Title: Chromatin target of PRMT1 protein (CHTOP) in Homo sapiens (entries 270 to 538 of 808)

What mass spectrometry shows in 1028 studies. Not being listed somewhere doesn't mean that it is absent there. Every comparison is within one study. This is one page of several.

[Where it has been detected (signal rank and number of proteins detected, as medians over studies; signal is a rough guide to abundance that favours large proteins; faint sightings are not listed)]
HLE-B3 cells: rank 1800 of 4600 (1 study)
22Rv1 cells: rank 1800 of 5100 (9 studies, middle half 790 to 2100)
BxPC-3 cells: rank 1500 of 3400 (2 studies, 1400 to 1600)
HFF-1 cells: rank 1800 of 4700 (4 studies, 1600 to 2300)
LP-1 cells: rank 2300 of 8100 (1 study)
MIA PaCa-2 cells: rank 2000 of 6100 (8 studies, middle half 2000 to 2100)
breast tumor: rank 1600 of 3700 (8 studies, middle half 1200 to 1800)
HGEK-16 gingival keratinocytes (Homo sapiens with Aggregatibacter actinomycetemcomitans): rank 1500 of 3300 (1 study)
HSMM-C3 cells: rank 1700 of 4100 (1 study)
HGEK-16 gingival keratinocytes (Homo sapiens with Aggregatibacter aphrophilus): rank 1500 of 3300 (1 study)
A2780 cells: rank 2200 of 7300 (3 studies, 1100 to 2300)
OCI-AML3 cells: rank 1700 of 4300 (3 studies, 1200 to 2500)
Huh7 cells (Homo sapiens with MERS coronavirus): rank 2200 of 6900 (1 study)
HUVEC: rank 2100 of 6300 (6 studies, 890 to 3300)
giant cell tumor of bone cells: rank 2200 of 7000 (1 study)
TT cells: rank 2400 of 8100 (1 study)
BT40 cells: rank 1800 of 4600 (1 study)
myotubes: rank 1600 of 3700 (2 studies, 870 to 2300)
HUVEC-CS cells: rank 2000 of 5900 (1 study)
microglia: rank 2300 of 7200 (1 study)
ML-2 cells: rank 2000 of 5800 (1 study)
OCI-Ly1 cells: rank 2400 of 7900 (1 study)
HepAD38 cells: rank 1800 of 4400 (1 study)
GP2d cells: rank 2100 of 6200 (1 study)
MM6 cells: rank 2000 of 5900 (1 study)
astrocytes: rank 2000 of 5600 (1 study)
skin-derived mast cells: rank 1700 of 4100 (1 study)
LNCaP AI cells: rank 2200 of 6700 (1 study)
cortical organoids: rank 1900 of 4800 (3 studies, 1700 to 2800)
WPMY-1 cells: rank 1500 of 3100 (1 study)
A549-hACE2 cells: rank 2200 of 6700 (1 study)
skin organoid epidermis: rank 2300 of 7100 (1 study)
craniopharyngioma: rank 1600 of 3600 (1 study)
SK-MEL-2 cells: rank 2200 of 6600 (1 study)
NCI-H1650 cells: rank 1600 of 3300 (1 study)
SK-OV-3 cells: rank 1500 of 2900 (5 studies, 280 to 2200)
HD-MB03 cells: rank 1800 of 4300 (2 studies, 1400 to 2200)
Calu-3 cells (Homo sapiens with Severe acute respiratory syndrome coronavirus 2): rank 2300 of 7400 (4 studies, 1600 to 2700)
MM.1S cells: rank 2100 of 5600 (8 studies, middle half 1900 to 3000)
ovarian tumor: rank 2300 of 7300 (3 studies, 1100 to 2700)
thyroid: rank 1200 of 1900 (1 study)
OECM-1 cells: rank 2200 of 6700 (1 study)
HK-2 cells (Homo sapiens with Severe acute respiratory syndrome coronavirus 2): rank 1800 of 4300 (1 study)
HT-29 cells: rank 2300 of 7100 (6 studies, 520 to 2500)
bone marrow mesenchymal stem cells: rank 2300 of 7100 (1 study)
foreskin fibroblasts: rank 2400 of 7200 (1 study)
2102Ep cells: rank 1600 of 3200 (1 study)
A549 cells (Homo sapiens with Human adenovirus C serotype 5): rank 2100 of 5600 (1 study)
HepG2 cells: rank 2300 of 7000 (16 studies, middle half 1500 to 3400)
skin: rank 2000 of 5200 (1 study)
heart: rank 1800 of 4200 (1 study)
kidney tubules: rank 2000 of 5000 (1 study)
umbilical cord blood: rank 1300 of 2200 (1 study)
brain endothelial cells: rank 2600 of 8500 (1 study)
OMM2.5 cells: rank 1600 of 3400 (1 study)
colon organoids: rank 2400 of 7500 (1 study)
KARPAS-45 cells: rank 1600 of 3400 (1 study)
bronchial epithelial cells: rank 1700 of 3700 (3 studies, 870 to 2600)
A549-hACE2 cells (Homo sapiens with Severe acute respiratory syndrome coronavirus 2): rank 2300 of 6700 (1 study)
BEAS-2B cells: rank 2000 of 5100 (2 studies, 690 to 3400)
cerebellum: rank 1700 of 3800 (1 study)
kidney endothelial cells: rank 2600 of 8500 (1 study)
NB4 cells: rank 2000 of 4900 (2 studies, 1500 to 2500)
OVCAR-8 cells: rank 2200 of 6000 (3 studies, 720 to 3000)
HCA2 fibroblasts: rank 1300 of 2000 (1 study)
neutrophils: rank 1500 of 2800 (3 studies, 410 to 1900)
AC16 cells (Homo sapiens with Severe acute respiratory syndrome coronavirus 2): rank 1900 of 4400 (1 study)
cardiac microtissues: rank 1500 of 2800 (1 study)
exocrine pancreas parenchyma: rank 2200 of 5900 (1 study)
Hs 578T cells: rank 2200 of 5600 (2 studies, 1100 to 3200)
Caco-2 cells (Homo sapiens with Severe acute respiratory syndrome coronavirus 2): rank 2000 of 5100 (4 studies, 1700 to 2300)
jejunal mucosa: rank 2300 of 6400 (1 study)
stratum corneum: rank 1700 of 3500 (1 study)
liver endothelial cells: rank 2600 of 8400 (1 study)
glomeruli: rank 1700 of 3400 (2 studies, 480 to 2900)
nasal epithelium ALI culture: rank 1900 of 4300 (1 study)
intrahepatic cholangiocarcinoma cell lines: rank 1500 of 2700 (1 study)
THP-1 macrophages: rank 2000 of 4900 (7 studies, 1500 to 3400)
OE19 cells: rank 1700 of 3200 (1 study)
NCI-H660 cells: rank 2800 of 9500 (1 study)
K562 cells: rank 2300 of 6200 (20 studies, middle half 1200 to 3200)
B cells: rank 2000 of 4900 (2 studies, 1600 to 2400)
T-ALL cells: rank 2000 of 4800 (2 studies, 690 to 3400)
lentoid bodies: rank 2700 of 8700 (1 study)
adipose-derived stem cells: rank 1600 of 3100 (1 study)
U2OS cells: rank 2100 of 5200 (14 studies, middle half 1900 to 2700)
ABC-1 cells: rank 1700 of 3300 (1 study)
nasal epithelium ALI culture (Homo sapiens with Severe acute respiratory syndrome coronavirus 2): rank 1900 of 4300 (1 study)
C1R cells: rank 1400 of 2200 (1 study)
Ishikawa cells: rank 2400 of 6800 (1 study)
BJ-5ta cells: rank 2400 of 6400 (1 study)
iPS cells: rank 1900 of 4300 (3 studies, 1700 to 2600)
CD34+ bone marrow cells: rank 1900 of 4100 (1 study)
lung tumor: rank 1800 of 3500 (3 studies, 1600 to 3800)
aortic endothelial cells: rank 2800 of 8600 (1 study)
mature monocyte-derived dendritic cells: rank 1800 of 3800 (1 study)
Panc-1 cells: rank 2500 of 6800 (4 studies, 1100 to 3100)
Patu-T cells: rank 1600 of 2800 (1 study)
NALM-6 cells: rank 2700 of 8100 (1 study)
NT2-D1 cells: rank 2100 of 4800 (1 study)
lung adenocarcinoma cells: rank 2500 of 7100 (2 studies, 1100 to 4000)
ALL-SIL cells: rank 1700 of 3300 (1 study)
ACHN cells: rank 1800 of 3400 (1 study)
pancreatic ductal adenocarcinoma xenograft (Homo sapiens with Mus musculus): rank 1600 of 2800 (1 study)
OE33 cells: rank 2000 of 4600 (2 studies, 1800 to 2300)
A431/CCKBR cells: rank 1800 of 3500 (1 study)
dermal fibroblasts: rank 2300 of 5900 (5 studies, 990 to 3600)
bone marrow leukemic blasts: rank 1400 of 2200 (1 study)
ECRF24 cells: rank 1700 of 3300 (1 study)
RERF-LC-KJ cells: rank 1700 of 3300 (1 study)
MelJuSo cells: rank 2200 of 5000 (2 studies, 1100 to 3200)
lung endothelial cells: rank 2800 of 8500 (1 study)
JJN-3 cells: rank 2800 of 8400 (1 study)
mesangial cells: rank 2500 of 6800 (1 study)
stem cell-derived islets: rank 2100 of 4700 (1 study)
A549 cells (Homo sapiens with Influenza A virus): rank 2600 of 7100 (4 studies, 2300 to 2700)
naive pluripotent stem cells: rank 2000 of 4300 (1 study)
articular chondrocytes: rank 2600 of 7200 (1 study)
SW48 cells: rank 1800 of 3400 (1 study)
A549 cells: rank 2400 of 6300 (24 studies, middle half 2000 to 3100)
keratinocytes: rank 2000 of 4200 (4 studies, 1400 to 2400)
epithelium overlying fibroblastic foci: rank 1500 of 2500 (1 study)
MDA-MB-231 cells: rank 2100 of 4800 (30 studies, middle half 1500 to 2700)
dermal microvascular endothelial cells: rank 2500 of 6700 (2 studies, 1500 to 3600)
cultured cancer cells: rank 2800 of 8300 (1 study)
epidermal keratinocytes: rank 1800 of 3400 (2 studies, 1400 to 2200)
brain: rank 2300 of 5700 (2 studies, 1700 to 3000)
cortical plate: rank 1600 of 2600 (1 study)
ventricular zone: rank 1600 of 2600 (1 study)
NCI-H2030 cells: rank 2300 of 5600 (2 studies, 1800 to 2900)
monocyte-derived mature dendritic cells (Homo sapiens with Human alphaherpesvirus 1): rank 2000 of 3900 (1 study)
amniotic fluid cells: rank 1600 of 2700 (1 study)
Caki-1 cells: rank 1800 of 3400 (1 study)
ovarian carcinoma: rank 2100 of 4400 (1 study)
synovial fibroblasts: rank 2400 of 6000 (1 study)
monocyte-derived mature dendritic cells: rank 2000 of 3900 (1 study)
SQ20B cells: rank 1800 of 3200 (1 study)
MKN cells: rank 1500 of 2200 (1 study)
HL-60 cells: rank 2300 of 5500 (4 studies, 1400 to 3600)
rectal cancer: rank 2000 of 4000 (1 study)
Caki-2 cells: rank 1800 of 3300 (1 study)
H226 cells: rank 1800 of 3100 (1 study)
hCMEC/D3 cells: rank 2300 of 5500 (2 studies, 2100 to 2500)
WM239A cells: rank 2700 of 7200 (1 study)
blood outgrowth endothelial cells: rank 2900 of 8300 (1 study)
SK-BR-3 cells: rank 2100 of 4500 (2 studies, 2000 to 2300)
iPSC-derived neural cells: rank 2900 of 8300 (1 study)
monocyte-derived macrophages: rank 2400 of 5700 (5 studies, 1600 to 3100)
H4 neuroglioma cells: rank 1900 of 3500 (1 study)
urinary bladder: rank 2200 of 4600 (1 study)
A549 cells (Homo sapiens with Severe acute respiratory syndrome coronavirus 2): rank 2000 of 4100 (4 studies, 1500 to 2700)
skin fibroblasts: rank 2100 of 4400 (7 studies, 640 to 3400)
HPAF-II cells: rank 2300 of 4900 (1 study)
RC-K8 cells: rank 2800 of 7800 (1 study)
LX-2 cells: rank 2800 of 7300 (2 studies, 2600 to 2900)
Hs 766T cells: rank 1700 of 2700 (1 study)
iPSC-derived cardiac cells: rank 2700 of 6800 (1 study)
HCT-15 cells: rank 2400 of 5400 (1 study)
fibroblastic foci: rank 1700 of 2700 (1 study)
lung: rank 2400 of 5300 (6 studies, 1300 to 4500)
acute myeloid leukemia cells: rank 2100 of 4300 (1 study)
bile duct: rank 2200 of 4600 (1 study)
iPSC-derived astrocytes: rank 2700 of 6800 (4 studies, 1500 to 4100)
urothelial tumoroids: rank 2000 of 3800 (1 study)
melanoma: rank 2600 of 6100 (2 studies, 1600 to 3600)
SaOS-2 cells: rank 2700 of 7000 (1 study)
stem cell-derived cardiomyocyte aggregates: rank 2100 of 4000 (1 study)
left ventricle: rank 2500 of 5600 (2 studies, 2100 to 2800)
SUIT-2 cells: rank 1600 of 2500 (1 study)
H1299 cells: rank 2800 of 7300 (3 studies, 2500 to 4700)
SW1990 cells: rank 2800 of 7000 (1 study)
cardiac endothelial cells: rank 3000 of 8400 (1 study)
DKFZ-BT40 cells: rank 2500 of 5600 (1 study)
bone marrow mesenchymal stromal cells: rank 2500 of 5800 (1 study)
dermal lymphatic endothelial cells: rank 2300 of 4600 (1 study)
thyroid gland: rank 1800 of 2800 (2 studies, 750 to 2800)
head and neck squamous cell carcinoma tumor: rank 3200 of 9200 (1 study)
retinal pigment epithelium: rank 2800 of 7100 (1 study)
alveolar type 2 epithelial cells: rank 1700 of 2600 (1 study)
AGS cells: rank 2400 of 5300 (3 studies, 2300 to 2600)
U-87 MG cells: rank 2800 of 7400 (3 studies, 1300 to 4300)
mesenchymal stem cells: rank 2300 of 4800 (4 studies, 1700 to 4300)
hippocampal graft (Homo sapiens with Mus musculus): rank 2900 of 7600 (1 study)
ARPE-19 cells: rank 3000 of 8300 (1 study)
thoracic aorta: rank 2800 of 6800 (1 study)
induced hepatocytes: rank 2600 of 5900 (1 study)
mature monocyte-derived dendritic cells (Homo sapiens with human herpesvirus 1): rank 2100 of 3800 (1 study)
esophagus: rank 2300 of 4600 (4 studies, 760 to 3500)
pancreas: rank 1700 of 2600 (5 studies, 600 to 1900)
OV231 cells: rank 2800 of 7200 (1 study)
PL-21 cells: rank 2500 of 5700 (1 study)
N/TERT keratinocytes: rank 2300 of 4700 (1 study)
BeWo b30 cells: rank 2100 of 4000 (1 study)
colorectal cancer organoids: rank 2700 of 6300 (2 studies, 1900 to 3400)
HFF-1 cells (Homo sapiens with Monkeypox virus): rank 1900 of 3000 (1 study)
PC-3 cells: rank 2800 of 6600 (8 studies, middle half 1700 to 3700)
TEX cells: rank 2800 of 6800 (1 study)
myoblasts: rank 2000 of 3400 (1 study)
JSQ-3 cells: rank 1900 of 3300 (1 study)
soleus muscle: rank 2000 of 3600 (1 study)
iPSC-derived retinal pigment epithelium: rank 3000 of 7600 (1 study)
fibroblasts (Homo sapiens with human cytomegalovirus): rank 2800 of 6600 (1 study)
glioblastoma tumor: rank 1900 of 3100 (1 study)
T2 cells: rank 2400 of 4700 (1 study)
olfactory neuroepithelial cells: rank 1900 of 2900 (1 study)
HSC-6 cells: rank 2000 of 3200 (1 study)
MKL-1 cells (Homo sapiens with Merkel cell polyomavirus): rank 2200 of 3900 (1 study)
MRC-5 cells (Homo sapiens with Simian adenovirus Y25 with Severe acute respiratory syndrome coronavirus 2): rank 2700 of 5900 (1 study)
HEK293T cells (Homo sapiens with Severe acute respiratory syndrome coronavirus 2): rank 2500 of 5200 (1 study)
SNU-C5 cells (Homo sapiens with Escherichia coli): rank 3300 of 9100 (1 study)
ACH-3P cells: rank 1800 of 2600 (1 study)
MAST109 cells: rank 3300 of 8700 (1 study)
hepatocyte spheroids: rank 2000 of 3400 (2 studies, 1700 to 2400)
neural stem cell spheroids: rank 1800 of 2600 (1 study)
right atrium: rank 2500 of 5200 (2 studies, 2400 to 2700)
HPNE cells: rank 2500 of 4900 (1 study)
LNCaP cells: rank 2700 of 6000 (7 studies, 1100 to 3900)
kidney: rank 1800 of 2700 (2 studies, 1700 to 2000)
bronchial epithelial cells (Homo sapiens with Severe acute respiratory syndrome coronavirus 2): rank 2600 of 5400 (1 study)
interventricular septum: rank 2600 of 5400 (1 study)
myoblasts (Homo sapiens with Zika virus): rank 2000 of 3300 (1 study)
osteoblasts: rank 3000 of 7100 (1 study)
colorectal adenoma: rank 2600 of 5200 (2 studies, 2300 to 2800)
tumor pericytes: rank 2700 of 5600 (1 study)
Capan-2 cells: rank 2500 of 4900 (1 study)
pancreatic stroma: rank 2600 of 5300 (1 study)
hepatocytes: rank 2400 of 4500 (5 studies, 1900 to 2600)
cholangiocytes: rank 3100 of 7500 (1 study)
BT-549 cells: rank 2700 of 5900 (4 studies, 1500 to 3200)
meibomian gland carcinoma cells: rank 2200 of 3800 (1 study)
medulloblastoma: rank 3100 of 7700 (2 studies, 1300 to 5000)
bone marrow stromal stem cells: rank 2200 of 3700 (1 study)
trophoblast stem cells: rank 2600 of 5200 (2 studies, 2100 to 3200)
monocyte-derived mature dendritic cells (Homo sapiens with Human alphaherpesvirus 2): rank 2300 of 3900 (1 study)
SCC-25 cells: rank 2100 of 3300 (1 study)
fibroblasts: rank 3000 of 6800 (5 studies, 2300 to 4300)
kidney cortex: rank 2000 of 3100 (3 studies, 580 to 2900)
bronchial epithelial cells (Homo sapiens with Severe acute respiratory syndrome-related coronavirus): rank 2700 of 5400 (1 study)
luminal progenitor cells: rank 2800 of 5800 (1 study)
U251 cells: rank 3000 of 6600 (2 studies, 2700 to 3200)
glioblastoma cells: rank 3000 of 6800 (4 studies, 2100 to 4400)
SK-N-SH cells (Homo sapiens with Severe acute respiratory syndrome coronavirus 2): rank 2500 of 4600 (1 study)
H4 cells: rank 2600 of 5100 (1 study)
ileum: rank 2200 of 3500 (1 study)
AsPC-1 cells: rank 2700 of 5300 (2 studies, 1500 to 3900)
RPE1 cells: rank 2000 of 3000 (3 studies, 1200 to 2700)
SNU-C5 cells: rank 3300 of 8000 (1 study)
NCI-H292 cells: rank 2900 of 6000 (1 study)
GSC456 glioblastoma stem cells: rank 3100 of 7000 (1 study)
urothelial tumor cells: rank 2300 of 3700 (1 study)
HMEC-1 cells: rank 2100 of 3300 (1 study)
HFFF-TERT fibroblasts (Homo sapiens with Vaccinia virus): rank 3100 of 6900 (2 studies, 2200 to 4000)
liver: rank 2700 of 5400 (6 studies, 1900 to 4200)
fibroblasts (Homo sapiens with Human betaherpesvirus 5): rank 3100 of 6900 (1 study)
HFFF-TERT fibroblasts: rank 3100 of 6900 (2 studies, 2300 to 3900)
cerebral organoids: rank 2900 of 6100 (7 studies, 890 to 3300)
MRC-5 cells: rank 2900 of 5900 (1 study)
lung microvascular endothelial cells: rank 2500 of 4600 (1 study)
adrenal gland: rank 3100 of 6900 (2 studies, 1500 to 4800)
cardiac organoids: rank 2400 of 3900 (1 study)
synovial membrane: rank 3100 of 7000 (1 study)
blood neutrophils: rank 2400 of 4000 (6 studies, 1600 to 2700)
heart left ventricle: rank 3100 of 6800 (2 studies, 2700 to 3500)
Panc 10.05 cells: rank 2800 of 5500 (1 study)
A549 cells (Homo sapiens with Influenza B virus): rank 2800 of 5300 (1 study)
exocrine pancreas: rank 2900 of 5800 (2 studies, 2700 to 3200)
umbilical vein endothelial cells: rank 2900 of 5600 (4 studies, 1600 to 3800)
RPTEC/TERT1 cells: rank 2200 of 3300 (2 studies, 1700 to 2700)
kidney tubulointerstitium: rank 3200 of 6800 (1 study)